bub-3 – Mitotic checkpoint protein bub-3, Caenorhabditis elegans

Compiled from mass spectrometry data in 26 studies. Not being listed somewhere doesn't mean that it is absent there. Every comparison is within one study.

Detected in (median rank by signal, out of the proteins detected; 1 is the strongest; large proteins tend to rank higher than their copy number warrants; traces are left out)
  embryo — #450 of 1900 (1 study)
  whole animal — #1000 of 4700 (4 studies, 810 to 1300)
  whole organism — #1200 of 4500 (5 studies, 1000 to 1400)
  gonad — #980 of 2500 (1 study)
  whole body — #1500 of 5100 (7 studies, 700 to 2900)
  gravid adult — #1500 of 3400 (1 study)
  adult worm — #1300 of 2100 (1 study)
  L4 larva — #2300 of 6000 (1 study)
  larva — #1700 of 3300 (1 study)
  young adult — #2200 of 5200 (2 studies, 1700 to 2700)
  dauer larva — #1900 of 3100 (1 study)

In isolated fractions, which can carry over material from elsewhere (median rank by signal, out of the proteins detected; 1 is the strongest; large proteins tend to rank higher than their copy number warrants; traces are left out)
  whole animal, insoluble fraction — #880 of 3900 (1 study)

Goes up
  whole 4-day-old adult Caenorhabditis elegans EG1285 unc-47p::GFP GABAergic reporter worms | 200 µg/mL silica nanoparticles vs water mock control | 1.7x (n=6)
  1-day-old adult Caenorhabditis elegans sek-1 mutant worms | cisplatin (300 ug/ml, 6 h) vs untreated, in sek-1 mutants | 1.3x (n=4)

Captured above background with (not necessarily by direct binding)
  antiserum co-immunoprecipitations from lysate of mixed-stage Caenorhabditis elegans worms | Hsp16.2 pull-down vs pre-immune serum control, at 37 °C | 2.7x (n=3)

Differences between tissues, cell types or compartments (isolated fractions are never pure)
  Caenorhabditis elegans | gonad vs intestine, single-worm tissue | 5.1x higher (n=6)
  Caenorhabditis elegans | gonad vs intestine, tissue pooled from five worms | 3.7x higher (n=4)